**Putative calcium-transporting ATPase 11, plasma membrane-type (ACA11) in Arabidopsis thaliana [Q9M2L4]**

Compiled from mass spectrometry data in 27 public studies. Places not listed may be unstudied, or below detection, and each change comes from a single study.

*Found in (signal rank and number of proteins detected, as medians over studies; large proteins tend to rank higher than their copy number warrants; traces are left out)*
* root; no. 1200 of 5700 (6 studies, 670 to 2100)
* cultured cells; no. 1300 of 5100 (2 studies, 750 to 2000)
* leaf epidermis; no. 1400 of 3700 (1 study)
* shoot; no. 1900 of 6000 (3 studies, 1300 to 2600)
* leaf; no. 1600 of 3700 (1 study)
* leaf epidermis (Arabidopsis thaliana with Fusarium graminearum); no. 1600 of 3600 (1 study)
* cell suspension culture; no. 2200 of 4800 (1 study)
* mature pollen; no. 2100 of 3700 (1 study)
* seedling; no. 2500 of 4700 (4 studies, 1900 to 3200)
* whole plant; no. 2900 of 4600 (5 studies, 2400 to 5800)

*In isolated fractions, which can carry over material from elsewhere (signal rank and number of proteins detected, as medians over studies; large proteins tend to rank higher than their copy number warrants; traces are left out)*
* root, plasma membrane; no. 240 of 4800 (1 study)
* pollen, mitochondria; no. 180 of 880 (1 study)
* cultured cells, clathrin-coated vesicles; no. 370 of 3400 (1 study)
* leaf, membranes; no. 370 of 2600 (1 study)
* inflorescence, nuclei-enriched extract; no. 680 of 3200 (1 study)

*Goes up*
* pNHP1 line vs wild type — leaves of 28-day-old Arabidopsis thaliana plants — 1.6x (n=3)

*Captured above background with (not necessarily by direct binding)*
* CASP1-TurboID vs cytosolic TurboID — streptavidin pull-downs from roots of Arabidopsis thaliana seedlings fed biotin — 7.3x (n=3)